== Soluble-fraction proteome of Flavobacterium johnsoniae UW101 [1-477 of 2389] ==

Flavobacterium johnsoniae is a free-living Bacteroidota bacterium that glides over surfaces using machinery linked to the type IX secretion system. Cultured cells were fractionated into membrane, soluble and culture-fluid portions. This page covers the soluble fraction, which was separated on a gel into bands and identified by mass spectrometry.

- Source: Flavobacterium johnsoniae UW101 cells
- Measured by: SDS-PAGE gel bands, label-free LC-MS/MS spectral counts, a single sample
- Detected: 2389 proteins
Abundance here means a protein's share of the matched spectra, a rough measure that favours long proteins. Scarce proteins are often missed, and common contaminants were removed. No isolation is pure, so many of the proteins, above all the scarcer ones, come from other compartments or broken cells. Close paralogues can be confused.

tuf (Elongation factor Tu): 0.79%; rpoC (DNA-directed RNA polymerase subunit beta'): 0.75%; rpoB (DNA-directed RNA polymerase subunit beta): 0.67%; Fjoh_1951 (Aconitase): 0.58%; fusA (Elongation factor G): 0.55%; Fjoh_0697 (OmpA/MotB domain protein): 0.52%; purL (Phosphoribosylformylglycinamidine synthase): 0.5%; Fjoh_1635 (4Fe-4S ferredoxin, iron-sulfur binding domain protein): 0.5%; dnaK (Chaperone protein DnaK): 0.49%; Fjoh_2583 (ATPase AAA-2 domain protein): 0.49%; rpsA (30S ribosomal protein S1): 0.47%; Fjoh_0708 (Glutamate dehydrogenase): 0.46%; icmF (Fused isobutyryl-CoA mutase): 0.43%; secA (Protein translocase subunit SecA): 0.41%; Fjoh_0416 (Dipeptidyl-peptidase): 0.38%.
kgd (oxoglutarate dehydrogenase (succinyl-transferring)): 0.37%; Fjoh_0403 (SusC-like TonB-dependent receptor): 0.35%; Fjoh_1780 (Lipid/polyisoprenoid-binding YceI-like domain-containing protein): 0.35%; Fjoh_1952 (Aconitate hydratase A): 0.34%; ahcY (Adenosylhomocysteinase): 0.34%; alaS (Alanine--tRNA ligase): 0.31%; Fjoh_0367 (Citrate synthase): 0.3%; gcvP (Glycine dehydrogenase (decarboxylating)): 0.29%; Fjoh_1141 (Pyruvate kinase): 0.28%; infB (Translation initiation factor IF-2): 0.28%; Fjoh_2537 (cytochrome-c oxidase): 0.28%; Fjoh_2181 (Isocitrate dehydrogenase): 0.28%; Fjoh_0504 (Uncharacterized protein): 0.28%; gyrB (DNA gyrase subunit B): 0.27%; groEL (Chaperonin GroEL): 0.27%.
pheT (Phenylalanine--tRNA ligase beta subunit): 0.27%; Fjoh_4881 (Beta-lactamase domain protein): 0.27%; Fjoh_4676 (Dihydrolipoyl dehydrogenase): 0.27%; Fjoh_4590 (Glyceraldehyde-3-phosphate dehydrogenase): 0.27%; Fjoh_1753 (L-glutamate gamma-semialdehyde dehydrogenase): 0.26%; Fjoh_3529 (Phosphate acetyltransferase): 0.26%; gyrA (DNA gyrase subunit A): 0.26%; Fjoh_0736 (SusC-like TonB-dependent receptor): 0.26%; clpB (Chaperone protein ClpB): 0.26%; Fjoh_1552 (Dihydrolipoamide acetyltransferase component of pyruvate dehydrogenase complex): 0.26%; glmS (Glutamine--fructose-6-phosphate aminotransferase [isomerizing]): 0.26%; Fjoh_2131 (Cystathionine gamma-synthase): 0.25%; Fjoh_4756 (Acyl-CoA dehydrogenase domain protein): 0.24%; Fjoh_0022 (Alanine dehydrogenase): 0.24%; ackA (Acetate kinase): 0.24%.
nagB (Glucosamine-6-phosphate deaminase): 0.24%; katG (Catalase-peroxidase): 0.24%; Fjoh_4753 (3-hydroxyacyl-CoA dehydrogenase, NAD-binding): 0.23%; gldM (GldM): 0.23%; Fjoh_3907 (Nickel-dependent hydrogenase, large subunit): 0.23%; Fjoh_4057 (Hemerythrin HHE cation binding domain protein): 0.23%; Fjoh_1463 (Fructose-bisphosphate aldolase): 0.23%; Fjoh_2542 (Coproporphyrinogen-III oxidase): 0.23%; purA (Adenylosuccinate synthetase): 0.23%; Fjoh_0676 (succinate dehydrogenase): 0.23%; eno (Enolase): 0.23%; Fjoh_0729 (4-hydroxyphenylpyruvate dioxygenase): 0.23%; Fjoh_1781 (Lipid/polyisoprenoid-binding YceI-like domain-containing protein): 0.23%; ftsH (ATP-dependent zinc metalloprotease FtsH): 0.22%; sprB (SprB): 0.22%.
polA (DNA polymerase I): 0.22%; Fjoh_0260 (Heat shock protein Hsp90): 0.22%; pckA (Phosphoenolpyruvate carboxykinase (ATP)): 0.22%; Fjoh_4814 (SusC-like TonB-dependent receptor): 0.22%; tsf (Elongation factor Ts): 0.22%; sucC (Succinate--CoA ligase [ADP-forming] subunit beta): 0.22%; Fjoh_1651 (Malate dehydrogenase (Oxaloacetate-decarboxylating) (NADP(+))., Phosphate acetyltransferase): 0.21%; Fjoh_2201 (Leucine dehydrogenase): 0.21%; rpoA (DNA-directed RNA polymerase subunit alpha): 0.21%; Fjoh_1779 (Porin): 0.21%; valS (Valine--tRNA ligase): 0.21%; rpsB (Small ribosomal subunit protein uS2): 0.21%; atpD (ATP synthase subunit beta): 0.21%; Fjoh_2967 (Aldehyde dehydrogenase): 0.2%; bipA (Large ribosomal subunit assembly factor BipA): 0.2%.
secDF (Multifunctional fusion protein): 0.19%; ileS (Isoleucine--tRNA ligase): 0.19%; Fjoh_1560 (SusC-like TonB-dependent receptor): 0.19%; glyA (Serine hydroxymethyltransferase): 0.19%; Fjoh_1255 (Dihydrolipoyllysine-residue succinyltransferase component of 2-oxoglutarate dehydrogenase complex): 0.19%; Fjoh_0237 (Pyrrolo-quinoline quinone repeat domain-containing protein): 0.19%; guaB (Inosine-5'-monophosphate dehydrogenase): 0.19%; Fjoh_2133 (Dihydrolipoyl dehydrogenase): 0.18%; Fjoh_2345 (Glutamine synthetase, catalytic region): 0.18%; Fjoh_4512 (3-methyl-2-oxobutanoate dehydrogenase (2-methylpropanoyl-transferring)): 0.18%; Fjoh_4509 (UvrABC system protein A): 0.18%; metG (Methionine--tRNA ligase): 0.18%; Fjoh_0281 (DNA helicase RecQ): 0.18%; Fjoh_2461 (D-isomer specific 2-hydroxyacid dehydrogenase, NAD-binding): 0.18%; Fjoh_2475 (DNA topoisomerase (ATP-hydrolyzing)): 0.17%.
thrS (Threonine--tRNA ligase): 0.17%; guaA (GMP synthase [glutamine-hydrolyzing]): 0.17%; Fjoh_4811 (D-lactate dehydrogenase (Cytochrome)): 0.17%; Fjoh_1419 (Peptidase family S9B, dipeptidylpeptidase IV domain protein): 0.17%; sucD (Succinate--CoA ligase): 0.17%; Fjoh_0881 (Fumarate hydratase class I): 0.17%; Fjoh_4336 (Mg-chelatase subunit ChlI-like protein): 0.17%; Fjoh_4808 (beta-N-acetylhexosaminidase): 0.17%; Fjoh_1109 (Histidine ammonia-lyase): 0.17%; Fjoh_4770 (Branched-chain-amino-acid aminotransferase): 0.16%; aspS (Aspartate--tRNA ligase): 0.16%; tal (Probable transaldolase): 0.16%; Fjoh_1313 (prolyl oligopeptidase): 0.16%; Fjoh_2429 (UvrABC system protein A): 0.16%; Fjoh_2419 (8-amino-7-oxononanoate synthase): 0.16%.
gpmI (2,3-bisphosphoglycerate-independent phosphoglycerate mutase): 0.16%; sprD (SprD): 0.16%; Fjoh_2538 (Cytochrome c, class I): 0.16%; rplC (Large ribosomal subunit protein uL3): 0.16%; Fjoh_3442 (Uncharacterized protein): 0.15%; Fjoh_1902 (Aromatic amino acid hydroxylase): 0.15%; lon (Lon protease): 0.15%; Fjoh_2381 (Glucosamine-6-phosphate deaminase): 0.15%; atpA (ATP synthase subunit alpha): 0.15%; ilvD (Dihydroxy-acid dehydratase): 0.15%; Fjoh_2418 (Copper-containing nitrite reductase): 0.15%; Fjoh_2191 (Peptidyl-prolyl cis-trans isomerase): 0.15%; Fjoh_2473 (DNA topoisomerase (ATP-hydrolyzing)): 0.15%; purH (Bifunctional purine biosynthesis protein PurH): 0.15%; Fjoh_2708 (UspA domain protein): 0.15%.
carB (Carbamoyl-phosphate synthase, large subunit): 0.15%; pdhA (Pyruvate dehydrogenase E1 component subunit alpha): 0.15%; nusA (Transcription termination/antitermination protein NusA): 0.15%; Fjoh_2402 (RNA helicase): 0.15%; Fjoh_1225 (aldehyde dehydrogenase (NAD(+))): 0.14%; Fjoh_0760 (Iron-containing alcohol dehydrogenase): 0.14%; rny (Ribonuclease Y): 0.14%; Fjoh_1639 (Quinol:cytochrome C oxidoreductase): 0.14%; Fjoh_0488 (TPR repeat-containing protein): 0.14%; gltX (Glutamate--tRNA ligase): 0.14%; Fjoh_1529 (Alpha-2-macroglobulin domain protein): 0.14%; Fjoh_1184 (FeS assembly protein SufB): 0.14%; Fjoh_4815 (RagB/SusD domain protein): 0.14%; Fjoh_0571 (Thioredoxin family protein): 0.14%; Fjoh_2251 (asparagine synthase (glutamine-hydrolyzing)): 0.14%.
Fjoh_1290 (glutaryl-CoA dehydrogenase (ETF)): 0.14%; Fjoh_2587 (Chromosome segregation protein): 0.14%; Fjoh_1415 (Periplasmic chaperone PpiD): 0.14%; Fjoh_2536 (Copper-exporting ATPase): 0.14%; ettA (Energy-dependent translational throttle protein EttA): 0.14%; Fjoh_0688 (Xaa-Pro aminopeptidase): 0.14%; Fjoh_1701 (Trigger factor, N-terminal domain protein): 0.14%; Fjoh_1507 (Ferredoxin--NADP reductase): 0.14%; Fjoh_0690 (Ferritin): 0.14%; topA (DNA topoisomerase 1): 0.14%; pnp (Polyribonucleotide nucleotidyltransferase): 0.13%; Fjoh_3192 (Short-chain dehydrogenase/reductase SDR): 0.13%; Fjoh_0514 (chorismate mutase): 0.13%; Fjoh_4657 (ornithine aminotransferase): 0.13%; Fjoh_4877 (AAA ATPase): 0.13%.
Fjoh_2223 ((P)ppGpp synthetase I, SpoT/RelA): 0.13%; Fjoh_0745 (Nicotinamide phosphoribosyltransferase): 0.13%; nuoF (NADH-quinone oxidoreductase subunit F): 0.13%; Fjoh_0636 (Peptidase S9, prolyl oligopeptidase active site domain protein): 0.13%; Fjoh_4924 (Nucleoid-associated protein): 0.13%; Fjoh_1627 (UspA domain protein): 0.13%; Fjoh_1311 (Outer membrane protein beta-barrel domain-containing protein): 0.13%; Fjoh_4755 (acetyl-CoA C-acyltransferase): 0.13%; murA (UDP-N-acetylglucosamine 1-carboxyvinyltransferase): 0.13%; Fjoh_4929 (Metallophosphoesterase): 0.13%; Fjoh_2161 (Glutamate synthase): 0.13%; Fjoh_2525 (PAS/PAC sensor protein): 0.13%; Fjoh_1262 (Candidate alpha,alpha-trehalase Glycoside hydrolase family 37): 0.12%; Fjoh_0833 (Phospholipid/glycerol acyltransferase): 0.12%; Fjoh_1190 (Peptidase families S8 and S53, subtilisin, kexin, sedolisin): 0.12%.
proS (Proline--tRNA ligase): 0.12%; Fjoh_0457 (Glu/Leu/Phe/Val dehydrogenase, C terminal): 0.12%; Fjoh_1012 (Glutamine--tRNA ligase): 0.12%; murQ (N-acetylmuramic acid 6-phosphate etherase): 0.12%; Fjoh_1615 (Transcriptional regulator, LacI family): 0.12%; Fjoh_3904 (Hydrogenase accessory protein HypB): 0.12%; nuoG (NADH dehydrogenase subunit G): 0.12%; Fjoh_2814 (Proline dehydrogenase): 0.12%; Fjoh_1021 (RNA binding S1 domain protein): 0.12%; rplA (Large ribosomal subunit protein uL1): 0.12%; Fjoh_3392 (Candidate beta-glucosidase Glycoside hydrolase family 3): 0.12%; Fjoh_2810 (Deoxyhypusine synthase): 0.12%; Fjoh_4842 (histidine kinase): 0.12%; glyQS (Glycine--tRNA ligase): 0.12%; Fjoh_2585 (Tetratricopeptide TPR_2 repeat protein): 0.12%.
Fjoh_2839 (2OG-Fe(II) oxygenase): 0.12%; fabV (Enoyl-[acyl-carrier-protein] reductase [NADH]): 0.12%; Fjoh_4612 (acetyl-CoA C-acetyltransferase): 0.12%; lepA (Elongation factor 4): 0.12%; Fjoh_0521 (Ribonucleoside-diphosphate reductase): 0.12%; Fjoh_1475 (Transketolase, central region): 0.12%; rplB (Large ribosomal subunit protein uL2): 0.12%; rplY (Large ribosomal subunit protein bL25): 0.12%; Fjoh_4056 (L-aspartate oxidase): 0.12%; ligA (DNA ligase): 0.12%; metK (S-adenosylmethionine synthase): 0.12%; Fjoh_1191 (Peptidase family M1, membrane alanine aminopeptidase): 0.12%; Fjoh_1927 (Cystathionine beta-synthase): 0.12%; rpsC (Small ribosomal subunit protein uS3): 0.12%; Fjoh_0429 (Peptidase family M3 Oligopeptidase A): 0.12%.
asd (Aspartate-semialdehyde dehydrogenase): 0.12%; Fjoh_0728 (Homogentisate 1,2-dioxygenase): 0.12%; rho (Transcription termination factor Rho): 0.12%; pgi (Glucose-6-phosphate isomerase): 0.12%; Fjoh_0847 (Serine--tRNA ligase): 0.12%; Fjoh_0404 (RagB/SusD domain protein): 0.12%; Fjoh_1430 (Carboxyl-terminal processing peptidase-1): 0.11%; Fjoh_2253 (Peptidase family M16 domain protein): 0.11%; nuoD (NADH-quinone oxidoreductase subunit D): 0.11%; Fjoh_1180 (FeS assembly protein SufD): 0.11%; Fjoh_1727 (DegT/DnrJ/EryC1/StrS aminotransferase): 0.11%; Fjoh_0328 (Polysaccharide biosynthesis protein CapD): 0.11%; Fjoh_1548 (AsmA family protein): 0.11%; miaB (tRNA-2-methylthio-N(6)-dimethylallyladenosine synthase): 0.11%; Fjoh_4787 (Saccharopine dehydrogenase): 0.11%.
Fjoh_2795 (Aminotransferase, class V): 0.11%; tpiA (Triosephosphate isomerase): 0.11%; Fjoh_5007 (Cytochrome-c peroxidase): 0.11%; Fjoh_4988 (Dihydrolipoamide acetyltransferase component of pyruvate dehydrogenase complex): 0.11%; Fjoh_1260 (TonB-dependent receptor): 0.11%; Fjoh_3354 (histidine kinase): 0.11%; argS (Arginine--tRNA ligase): 0.11%; Fjoh_5008 (Transporter): 0.11%; ppk (Polyphosphate kinase): 0.11%; Fjoh_1561 (RagB/SusD domain protein): 0.11%; Fjoh_4058 (Anaerobic ribonucleoside-triphosphate reductase): 0.11%; Fjoh_3389 (Candidate beta-glycosidase Glycoside hydrolase family 3): 0.11%; Fjoh_4799 (6-phosphogluconate dehydrogenase, decarboxylating): 0.11%; Fjoh_0644 (Biotin carboxylase): 0.11%; asnC (Asparagine--tRNA ligase): 0.11%.
leuS (Leucine--tRNA ligase): 0.11%; ftsZ (Cell division protein FtsZ): 0.11%; rplQ (Large ribosomal subunit protein bL17): 0.11%; rplM (Large ribosomal subunit protein uL13): 0.11%; Fjoh_2806 (Phosphoenolpyruvate carboxylase): 0.11%; Fjoh_0983 (T9SS C-terminal target domain-containing protein): 0.11%; serC (Phosphoserine aminotransferase): 0.11%; Fjoh_2556 (Proline-specific endopeptidase): 0.11%; Fjoh_3394 (acyl-CoA oxidase): 0.1%; Fjoh_0714 (Aldo/keto reductase): 0.1%; secY (Protein translocase subunit SecY): 0.1%; Fjoh_2524 (2,3,4,5-tetrahydropyridine-2,6-dicarboxylate N-succinyltransferase): 0.1%; Fjoh_1152 (Aminopeptidase): 0.1%; Fjoh_1848 (Transcriptional regulator): 0.1%; Fjoh_3514 (Outermembrane protein): 0.1%.
Fjoh_2924 (DNA 3'-5' helicase): 0.1%; Fjoh_1641 (Cytochrome-c oxidase): 0.1%; tyrS (Tyrosine--tRNA ligase): 0.1%; Fjoh_1129 (Superoxide dismutase): 0.1%; Fjoh_0446 (Beta-ketoacyl-acyl-carrier-protein synthase I): 0.1%; Fjoh_4733 (WGR domain protein): 0.1%; Fjoh_1716 (AsmA family protein): 0.1%; Fjoh_1138 (3-oxoacyl-[acyl-carrier-protein] synthase 2): 0.1%; Fjoh_4167 (alcohol dehydrogenase): 0.099%; Fjoh_2539 (4Fe-4S ferredoxin, iron-sulfur binding domain protein): 0.099%; Fjoh_4462 (Heavy metal efflux pump, CzcA family): 0.099%; mqo (Probable malate:quinone oxidoreductase): 0.099%; Fjoh_3191 (Glyoxalase/bleomycin resistance protein/dioxygenase): 0.099%; Fjoh_1268 (Acriflavin resistance protein): 0.099%; Fjoh_2441 (Nicotinate-nucleotide adenylyltransferase): 0.099%.
rnr (Ribonuclease R): 0.098%; Fjoh_4728 (AMP-dependent synthetase and ligase): 0.098%; Fjoh_0903 (Predicted collagenase (Porphyromonas type) MEROPS family U32): 0.098%; Fjoh_3460 (Two component transcriptional regulator, winged helix family): 0.098%; Fjoh_0112 (Phosphoglucomutase/phosphomannomutase alpha/beta/alpha domain I): 0.098%; Fjoh_1360 (Peptidase subfamily M20A peptidase dimerisation domain protein): 0.098%; Fjoh_0023 (Type I phosphodiesterase/nucleotide pyrophosphatase): 0.098%; Fjoh_1310 (DNA polymerase III subunit alpha): 0.096%; lysS (Lysine--tRNA ligase): 0.096%; Fjoh_1747 (Aminotransferase): 0.096%; Fjoh_2379 (Peptidoglycan-binding LysM): 0.094%; mdh (Malate dehydrogenase): 0.094%; Fjoh_3437 (Aminopeptidase N-like protein peptidase family M1): 0.094%; Fjoh_2951 (Cytochrome c assembly protein): 0.094%; hemH (Ferrochelatase): 0.094%.
Fjoh_1634 (Cytochrome c, class I): 0.094%; Fjoh_1504 (Sulfite reductase (Ferredoxin)): 0.092%; Fjoh_0957 (Delta-aminolevulinic acid dehydratase): 0.092%; Fjoh_2572 (Molecular chaperone HSP90 family-like protein): 0.092%; kbl (2-amino-3-ketobutyrate coenzyme A ligase): 0.092%; purD (Phosphoribosylamine--glycine ligase): 0.092%; atpB (ATP synthase subunit a): 0.092%; Fjoh_2805 (Transcriptional regulator, AsnC family): 0.092%; mfd (Transcription-repair-coupling factor): 0.092%; Fjoh_1568 (DUF3857 domain-containing protein): 0.09%; ftsA (Cell division protein FtsA): 0.09%; Fjoh_2849 (Type III restriction enzyme, res subunit): 0.09%; rpsG (Small ribosomal subunit protein uS7): 0.09%; Fjoh_4550 (Probable ATP-binding protein YbiT): 0.09%; Fjoh_3194 (T9SS C-terminal target domain-containing protein): 0.09%.
hutU (Urocanate hydratase): 0.09%; Fjoh_1738 (Malate synthase): 0.088%; Fjoh_0556 (Uroporphyrinogen-III synthase): 0.088%; Fjoh_4559 (SusC-like TonB-dependent receptor): 0.088%; Fjoh_0455 (Cyclohex-1-ene-1-carbonyl-CoA dehydrogenase): 0.088%; fumC (Fumarate hydratase class II): 0.086%; gldJ (GldJ): 0.086%; Fjoh_0494 (Helicase HerA-like C-terminal domain-containing protein): 0.086%; gldN (GldN): 0.086%; Fjoh_1166 (Oxidoreductase domain protein): 0.086%; Fjoh_5006 (Hypothetical lipoprotein): 0.086%; Fjoh_2117 (Thioredoxin peroxidase): 0.084%; rpsD (Small ribosomal subunit protein uS4): 0.084%; Fjoh_0959 (PgPepO oligopeptidase peptidase family M13): 0.084%; Fjoh_1730 (Malonyl CoA-acyl carrier protein transacylase): 0.084%.
Fjoh_1068 (CBS domain containing protein): 0.084%; Fjoh_1676 (Nitrogen-fixing NifU domain protein): 0.084%; Fjoh_1503 (sulfate adenylyltransferase): 0.083%; Fjoh_0889 (Candidate bifunctional family GT51 beta-glycosyltransferase/PBP transpeptidase (Candidate murein polymerase) Glycosyltransferase family 51): 0.083%; ffh (Signal recognition particle protein): 0.083%; aroC (Chorismate synthase): 0.083%; Fjoh_1778 (Lipid/polyisoprenoid-binding YceI-like domain-containing protein): 0.083%; Fjoh_4819 (beta-N-acetylhexosaminidase): 0.083%; Fjoh_0649 (4-hydroxythreonine-4-phosphate dehydrogenase): 0.083%; Fjoh_0490 (TonB family protein): 0.083%; ychF (Ribosome-binding ATPase YchF): 0.083%; prfC (Peptide chain release factor 3): 0.083%; Fjoh_2500 (RNA methyltransferase, TrmA family): 0.081%; Fjoh_4890 (Anthranilate synthase component 1): 0.081%; Fjoh_1773 (Aminopeptidase N-like protein): 0.081%.
Fjoh_2921 (OmpA/MotB domain protein): 0.081%; fabZ (Multifunctional fusion protein): 0.081%; nadA (Quinolinate synthase): 0.081%; Fjoh_4927 (GAF domain-containing protein): 0.081%; Fjoh_1182 (FeS assembly ATPase SufC): 0.081%; hemE (Uroporphyrinogen decarboxylase): 0.079%; Fjoh_1048 (Ferredoxin): 0.079%; Fjoh_1608 (Peptidyl-dipeptidase Dcp): 0.079%; rplF (Large ribosomal subunit protein uL6): 0.079%; rplD (Large ribosomal subunit protein uL4): 0.079%; Fjoh_3293 (Alcohol dehydrogenase GroES domain protein): 0.077%; Fjoh_0234 (C4-type zinc ribbon domain-containing protein): 0.077%; queA (S-adenosylmethionine:tRNA ribosyltransferase-isomerase): 0.077%; Fjoh_2400 (Cytosol non-specific dipeptidase): 0.077%; pgk (Phosphoglycerate kinase): 0.077%.
Fjoh_0414 (Cytoplasmic peptidoglycan synthetase domain protein): 0.077%; hisS (Histidine--tRNA ligase): 0.077%; Fjoh_0074 (Endonuclease/exonuclease/phosphatase): 0.077%; Fjoh_2353 (Phosphoribosylformylglycinamidine cyclo-ligase): 0.077%; Fjoh_1543 (Peptidase subfamily M16B-like protein): 0.077%; Fjoh_0660 (Tetratricopeptide repeat protein): 0.077%; zwf (Glucose-6-phosphate 1-dehydrogenase): 0.075%; Fjoh_2725 (PhoH-like protein): 0.075%; Fjoh_0587 (Uncharacterized protein): 0.075%; Fjoh_0106 (Probable ATP-binding protein YbiT): 0.075%; Fjoh_2451 (6-phosphogluconolactonase): 0.075%; Fjoh_1130 (Amidophosphoribosyltransferase): 0.075%; Fjoh_2778 (DUF2911 domain-containing protein): 0.075%; Fjoh_1637 (Quinol:cytochrome c oxidoreductase membrane protein): 0.075%; Fjoh_5015 (Adenylosuccinate lyase): 0.075%.
Fjoh_2246 (Tetratricopeptide TPR_2 repeat protein): 0.073%; Fjoh_4501 (DUF541 domain-containing protein): 0.073%; Fjoh_0203 (ParB-like partition protein): 0.073%; Fjoh_1400 (Candidate alpha-glucosidase Glycoside hydrolase family 97): 0.073%; Fjoh_1327 (Iron-sulfur cluster carrier protein): 0.073%; der (GTPase Der): 0.073%; Fjoh_1950 (ATPase associated with various cellular activities, AAA_3): 0.073%; Fjoh_1064 (Nucleotidyl transferase): 0.073%; Fjoh_0048 (Transketolase domain protein): 0.073%; Fjoh_1567 (Periplasmic beta-glucosidase): 0.071%; Fjoh_3518 (Carboxypeptidase Q): 0.071%; recA (Protein RecA): 0.071%; Fjoh_1791 (Two component transcriptional regulator, LuxR family): 0.071%; nuoL (NADH dehydrogenase subunit L): 0.071%; Fjoh_1200 (NAD-dependent epimerase/dehydratase): 0.071%.
pfkA (ATP-dependent 6-phosphofructokinase): 0.071%; murC (UDP-N-acetylmuramate--L-alanine ligase): 0.069%; Fjoh_0139 (Histone family protein DNA-binding protein): 0.069%; Fjoh_2229 (ATPase associated with various cellular activities, AAA_3): 0.069%; gldL (GldL): 0.069%; Fjoh_4782 (Acyl-CoA synthetase (AMP-forming)/AMP-acid ligase II-like protein): 0.069%; Fjoh_0199 (Thioredoxin reductase): 0.069%; Fjoh_0928 (TonB-dependent receptor, plug): 0.069%; Fjoh_4592 (Translocation and assembly module TamB C-terminal domain-containing protein): 0.069%; Fjoh_0014 (methylmalonyl-CoA mutase): 0.069%; Fjoh_3911 (Peptidyl-prolyl cis-trans isomerase): 0.068%; Fjoh_0282 (KpsF/GutQ family protein): 0.068%; accA (Acetyl-coenzyme A carboxylase carboxyl transferase subunit alpha): 0.068%; Fjoh_2720 (Beta sliding clamp): 0.068%; Fjoh_0075 (Short-chain dehydrogenase/reductase SDR): 0.068%.
Fjoh_4504 (Phosphomannomutase): 0.068%; efp (Elongation factor P): 0.068%; Fjoh_0225 (Peptidase subfamily M48-like protein): 0.068%; lipA (Lipoyl synthase): 0.068%; cysS (Cysteine--tRNA ligase): 0.068%; Fjoh_1744 (Peptidase family U32): 0.068%; Fjoh_2360 (Peptidase family M61 domain protein): 0.068%; Fjoh_0353 (Polysaccharide export protein): 0.068%; Fjoh_1486 (Uncharacterized protein): 0.068%; hemL (Glutamate-1-semialdehyde 2,1-aminomutase): 0.068%; Fjoh_4396 (Type I restriction enzyme endonuclease subunit): 0.066%; Fjoh_1364 (Saccharopine dehydrogenase (NADP(+), L-lysine-forming)): 0.066%; Fjoh_1792 (NH(3)-dependent NAD(+) synthetase): 0.066%; Fjoh_3513 (3-deoxy-8-phosphooctulonate synthase): 0.066%; Fjoh_1713 (GH3 auxin-responsive promoter): 0.066%.
map (Methionine aminopeptidase): 0.066%; Fjoh_2112 (Cell divisionFtsK/SpoIIIE): 0.066%; Fjoh_2840 (Dehydrogenase, E1 component): 0.066%; Fjoh_3411 (fumarylacetoacetase): 0.066%; pheS (Phenylalanine--tRNA ligase alpha subunit): 0.064%; pyrB (Aspartate carbamoyltransferase catalytic subunit): 0.064%; rplE (Large ribosomal subunit protein uL5): 0.064%; Fjoh_2909 (alanine dehydrogenase): 0.064%; Fjoh_1028 (Uncharacterized protein): 0.064%; rimO (Ribosomal protein uS12 methylthiotransferase RimO): 0.064%; Fjoh_2424 (Membrane protein YfhO): 0.064%; dnaX (DNA polymerase III subunit gamma/tau): 0.064%; Fjoh_0041 (Replicative DNA helicase): 0.064%; Fjoh_2906 (Response regulator receiver protein): 0.064%; Fjoh_2546 (Propionyl-CoA carboxylase): 0.064%.
Fjoh_4285 (Acriflavin resistance protein): 0.064%; Fjoh_4996 (ABC transporter related): 0.064%; murE (UDP-N-acetylmuramoyl-L-alanyl-D-glutamate--2,6-diaminopimelate ligase): 0.064%; Fjoh_4766 (Ferritin, Dps family protein): 0.064%; Fjoh_1517 (Outer membrane protein beta-barrel domain-containing protein): 0.064%; Fjoh_3232 (UspA domain protein): 0.064%; Fjoh_3447 (Oxidoreductase domain protein): 0.062%; Fjoh_0493 (MotA/TolQ/ExbB proton channel): 0.062%; Fjoh_4869 (Aldehyde dehydrogenase): 0.062%; Fjoh_0500 (Beta-lactamase peptidase family S12): 0.062%; Fjoh_0827 (Esterase): 0.062%; murG (UDP-N-acetylglucosamine--N-acetylmuramyl-(pentapeptide) pyrophosphoryl-undecaprenol N-acetylglucosamine transferase): 0.062%; Fjoh_0266 (Phosphohexomutase): 0.062%; aroA (3-phosphoshikimate 1-carboxyvinyltransferase): 0.062%; Fjoh_0715 (ATPase associated with various cellular activities, AAA_3): 0.062%.
Fjoh_1626 (DUF2723 domain-containing protein): 0.062%; folD (Bifunctional protein FolD): 0.062%; Fjoh_2449 (Amidohydrolase): 0.062%; folE (GTP cyclohydrolase 1): 0.062%; Fjoh_2245 (Cell division ATP-binding protein FtsE): 0.062%; Fjoh_1564 (beta-glucosidase): 0.062%; Fjoh_1532 (Ribonuclease, Rne/Rng family): 0.06%; Fjoh_0415 (Alpha-2-macroglobulin domain protein): 0.06%; era (GTPase Era): 0.06%; Fjoh_2015 (GCN5-related N-acetyltransferase): 0.06%; pyrG (CTP synthase): 0.06%; Fjoh_0522 (ribonucleoside-diphosphate reductase): 0.06%; Fjoh_1551 (Aminopeptidase N): 0.06%; Fjoh_2576 (Histidine ammonia-lyase): 0.06%; nuoC (NADH-quinone oxidoreductase subunit C): 0.06%.
carA (Carbamoyl phosphate synthase small chain): 0.06%; Fjoh_3228 (Efflux transporter, RND family, MFP subunit): 0.058%; Fjoh_2118 (beta-N-acetylhexosaminidase): 0.058%; Fjoh_2811 (Orn/DAP/Arg decarboxylase 2): 0.058%; Fjoh_4879 (Cytochrome bd ubiquinol oxidase, subunit I): 0.058%; Fjoh_2358 (Glycoside hydrolase family 92): 0.058%; Fjoh_3108 (T9SS type A sorting domain-containing protein): 0.058%; Fjoh_0824 (starch synthase): 0.058%; Fjoh_2859 (Acetate--CoA ligase): 0.058%; Fjoh_2129 (D-lactate dehydrogenase (Cytochrome)): 0.058%; Fjoh_0891 (PSP1 domain protein): 0.058%; Fjoh_1418 (3-hydroxy-3-methylglutaryl coenzyme A reductase): 0.058%; Fjoh_4809 (Glycosyl hydrolase-like 10 domain-containing protein): 0.058%; Fjoh_4709 (L-serine dehydratase): 0.058%; lysA (Diaminopimelate decarboxylase): 0.058%.
pepT (Peptidase T): 0.058%; dxs (1-deoxy-D-xylulose-5-phosphate synthase): 0.056%; Fjoh_3416 (Nitrilase/cyanide hydratase and apolipoprotein N-acyltransferase): 0.056%; rplI (Large ribosomal subunit protein bL9): 0.056%; Fjoh_4474 (ATPase, P-type (Transporting), HAD superfamily, subfamily IC): 0.056%; uvrC (UvrABC system protein C): 0.056%; Fjoh_1932 (Cyclohex-1-ene-1-carbonyl-CoA dehydrogenase): 0.056%; menB (1,4-dihydroxy-2-naphthoyl-CoA synthase): 0.056%; Fjoh_2960 (LVIVD repeat protein): 0.056%; Fjoh_1490 (TonB-dependent receptor, plug): 0.056%; Fjoh_1494 (Aspartate kinase): 0.056%; Fjoh_1660 (Cytochrome c oxidase, subunit III): 0.056%; Fjoh_2882 (S1/P1 Nuclease): 0.056%; Fjoh_1433 (RNA polymerase, sigma 70 subunit, RpoD family): 0.056%; Fjoh_2421 (GTP cyclohydrolase): 0.056%.
mreB (Cell shape-determining protein MreB): 0.056%; Fjoh_0358 (UDP-glucose 6-dehydrogenase): 0.056%; Fjoh_5037 (Short-chain dehydrogenase/reductase SDR): 0.056%; Fjoh_0422 (Glucose/sorbosone dehydrogenase-like protein): 0.056%; dnaJ (Chaperone protein DnaJ): 0.056%; Fjoh_1510 (Methionine synthase): 0.054%; kmo (Kynurenine 3-monooxygenase): 0.054%; bshC (Putative cysteine ligase BshC): 0.054%; Fjoh_1739 (Isocitrate lyase): 0.054%; Fjoh_2815 (ABC transporter related): 0.054%; Fjoh_4506 (Glutathione hydrolase proenzyme): 0.054%; Fjoh_1117 (NUDIX hydrolase): 0.054%.

Translation and transcription machinery (elongation factors Tu and G, RNA polymerase subunits beta and beta') leads the list. Citric acid cycle enzymes (aconitase, citrate synthase, isocitrate dehydrogenase, oxoglutarate dehydrogenase) and chaperones such as DnaK and GroEL are also near the top. Some envelope proteins also appear fairly high, such as an OmpA/MotB-domain protein and SusC-like receptors, so the separation from membranes is incomplete.